**PGI1 – Glucose-6-phosphate isomerase in Saccharomyces cerevisiae**

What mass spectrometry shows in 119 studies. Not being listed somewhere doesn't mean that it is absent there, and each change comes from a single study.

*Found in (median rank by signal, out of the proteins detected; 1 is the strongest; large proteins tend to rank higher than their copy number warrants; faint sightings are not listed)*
  cultured cells: #46 of 2800 (96 studies, middle half 24 to 76)
  meiotic cells: #54 of 2600 (1 study)
  colonies: #58 of 2500 (1 study)
  yeast bread (Triticum aestivum with Saccharomyces cerevisiae): #180 of 1400 (1 study)

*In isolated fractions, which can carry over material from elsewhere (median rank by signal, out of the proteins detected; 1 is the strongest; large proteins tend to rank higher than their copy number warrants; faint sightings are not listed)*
  cultured cells, soluble fraction: #22 of 2200 (4 studies, 13 to 87)
  cultured cells, cytosol: #60 of 2600 (1 study)
  cultured cells, vacuoles: #56 of 1600 (4 studies, 51 to 190)
  cultured cells, monosome fraction F1: #74 of 1000 (1 study)
  cultured cells, polysome fraction F2 (disomes): #72 of 920 (1 study)
  cultured cells, insoluble fraction: #140 of 3000 (2 studies, 110 to 160)
  cultured cells, 12,000 g pellet: #160 of 3600 (1 study)
  cultured cells, polysome fraction F3: #79 of 840 (1 study)
  cultured cells, 24,000 g pellet: #180 of 3400 (1 study)
  cultured cells, 6,000 g pellet: #190 of 4000 (1 study)
  cultured cells, 3,000 g pellet: #190 of 3900 (1 study)
  cultured cells, polysome fraction F4: #87 of 810 (1 study)
  cultured cells, 1,000 g pellet: #210 of 3900 (1 study)
  cultured cells, heavy polysome fraction F5: #88 of 680 (1 study)
  cultured cells, nucleus: #350 of 3400 (2 studies, 310 to 400)
  cultured cells, 78,000 g pellet: #360 of 2800 (1 study)
  cultured cells, ribosomes: #320 of 1900 (1 study)
  cultured cells, mitochondria: #480 of 2900 (4 studies, 220 to 710)
  cultured cells, chromatin: #710 of 4300 (2 studies, 300 to 1100)
  cultured cells, vacuolar membrane: #680 of 2600 (1 study)

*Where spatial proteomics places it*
  cytosol: yeast cells

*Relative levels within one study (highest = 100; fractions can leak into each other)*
  fractions of cultured cells: whole 100, crude membranes 12, carbonate-washed membranes 9, ER membranes, Rtn1 immunoisolation 7
  fractions of cultured cells: 100 kDa filter retentate 100, 50 kDa filter retentate 52, 30 kDa filter retentate 2
  fractions of cultured cells: cytosol 100, 3,000 g pellet 26, 1,000 g pellet 21, 12,000 g pellet 20, down to 78,000 g pellet 6

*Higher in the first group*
  42 °C for 60 min vs 25 °C, Hsf1-depleted Msn2/4-deleted cells, in Saccharomyces cerevisiae cells: 2.1-fold (n=3)
  37 °C for 60 min vs 25 °C, Hsf1-depleted Msn2/4-deleted cells, in Saccharomyces cerevisiae cells: 2.3-fold (n=3)
  Hsf1 depletion with Msn2/Msn4 deletion vs wild type, at 37 °C for 60 min, in Saccharomyces cerevisiae cells: 2.4-fold (n=3)
  42 °C for 30 min vs 25 °C, Hsf1-depleted Msn2/4-deleted cells, in Saccharomyces cerevisiae anchor-away strain cells: 1.6-fold (n=3)
  prior heat shock vs no heat shock, 1 h glucose starvation, in haploid Saccharomyces cerevisiae cells grown in SCD medium: 1.6-fold (n=4)

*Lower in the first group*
  nitrogen limitation (C/N 30) vs carbon limitation, in Saccharomyces cerevisiae chemostat cultures at dilution rate 0.2 per hour: 1.5-fold (n=2)
  nitrogen limitation (C/N 50) vs carbon limitation, in Saccharomyces cerevisiae chemostat cultures at dilution rate 0.2 per hour: 1.6-fold (n=2)
  nitrogen limitation (C/N 115) vs carbon limitation, in Saccharomyces cerevisiae chemostat cultures at dilution rate 0.2 per hour: 1.7-fold (n=2)
  0.45 mM H2O2 (15 min) vs untreated, monosome fraction, in sucrose gradient fractions of formaldehyde-crosslinked cytoplasmic extracts from Saccharomyces cerevisiae BY4741 cells: 2-fold (n=4)
  10 mM 3-AT (15 min) vs untreated, monosome fraction, in sucrose gradient fractions of formaldehyde-crosslinked cytoplasmic extracts from Saccharomyces cerevisiae BY4741 cells: 1.7-fold (n=4)
  tif51A-3 eIF5A mutant vs wild-type, both at 25°C, in Saccharomyces cerevisiae BY4741 cells grown in YPD: 1.6-fold (n=3)
  oleate vs glucose as carbon source, in whole cells of Saccharomyces cerevisiae strain BY4741: 1.5-fold (n=4)

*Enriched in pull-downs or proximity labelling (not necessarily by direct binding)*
  HA-PUB1 mutant N pull-down vs background control pull-down, in anti-HA pull-downs from Saccharomyces cerevisiae cell lysates: 4.7-fold (n=5)

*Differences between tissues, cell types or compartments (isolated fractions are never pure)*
  pellet vs supernatant fraction, unstressed, in high-speed sedimentation fractions of cross-linked lysate of Saccharomyces cerevisiae cells expressing Myc-tagged Tpk3: 75-fold lower (n=3)
  Elo3-isolated ER membranes vs whole cell lysate, in Saccharomyces cerevisiae cells expressing Elo3 bait grown in SCD complete medium: 10-fold lower (n=3)
  Rtn1-isolated ER membranes vs whole cell lysate, in Saccharomyces cerevisiae cells expressing Rtn1 bait grown in SCD complete medium: 12-fold lower (n=3)

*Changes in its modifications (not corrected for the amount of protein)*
  S142 phosphorylation (P12709): nitrogen starvation vs exponential growth, wild type, in Saccharomyces cerevisiae wild-type cells grown in synthetic dextrose complete medium: 1.8-fold higher (n=6)
  S246 phosphorylation (P12709): nitrogen starvation vs exponential growth, wild type, in Saccharomyces cerevisiae wild-type cells grown in synthetic dextrose complete medium: 2.5-fold higher (n=6)
  S5 phosphorylation (P12709): rim15 deletion vs wild type, both treated with rapamycin for 1 h, in Saccharomyces cerevisiae cells grown in synthetic dextrose complete medium: 2.6-fold lower (n=3)
  T223 phosphorylation (P12709): nitrogen starvation vs exponential growth, wild type, in Saccharomyces cerevisiae wild-type cells grown in synthetic dextrose complete medium: 2.5-fold higher (n=6)